## Rattus norvegicus NADH dehydrogenase (ubiquinone) complex I, assembly factor 6 (Ndufaf6) [D3ZN43]

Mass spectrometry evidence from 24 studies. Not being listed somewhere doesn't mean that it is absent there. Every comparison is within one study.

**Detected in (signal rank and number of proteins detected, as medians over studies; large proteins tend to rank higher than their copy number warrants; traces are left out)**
- left ventricle  no. 1500 of 5400 (1 study)
- heart ventricle  no. 1000 of 2100 (1 study)
- right ventricle  no. 1700 of 5300 (1 study)
- heart  no. 1700 of 4200 (7 studies, 1000 to 2800)
- heart left ventricle  no. 1600 of 3400 (3 studies, 1100 to 1900)
- atrial cardiomyocytes  no. 2300 of 4400 (1 study)
- lateral septum  no. 2200 of 3800 (1 study)
- spinal cord  no. 2900 of 6600 (3 studies, 2400 to 3100)
- kidney  no. 3600 of 7600 (2 studies, 3500 to 3800)
- liver  no. 2700 of 4100 (1 study)
- left atrium  no. 3300 of 5600 (1 study)
- right atrium  no. 3300 of 5700 (1 study)
- kidney tubules  no. 3400 of 5900 (1 study)
- frontal cortex  no. 3300 of 4800 (1 study)
- INS-1E cells  no. 5100 of 10000 (1 study)
- hippocampus  no. 5800 of 8900 (2 studies, 4700 to 6800)

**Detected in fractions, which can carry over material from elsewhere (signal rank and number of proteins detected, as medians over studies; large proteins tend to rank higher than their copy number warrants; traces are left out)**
- INS-1E cells, nucleus  no. 2700 of 9300 (1 study)

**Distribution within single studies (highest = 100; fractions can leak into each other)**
- left ventricle 100, right ventricle 74, right atrium 17, left atrium 15
- fractions of INS-1E cells: nucleus 100, membranes 80, whole 33

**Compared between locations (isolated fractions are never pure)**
- membrane fraction vs total lysate [Rattus norvegicus INS-1E cells]: 2-fold higher (n=3)
- nucleus vs total lysate [Rattus norvegicus INS-1E cells]: 2.9-fold higher (n=3)
- left atrium vs left ventricle [heart tissue of rats]: 5.5-fold lower (n=3)
- right atrium vs right ventricle [heart tissue of rats]: 4.4-fold lower (n=3)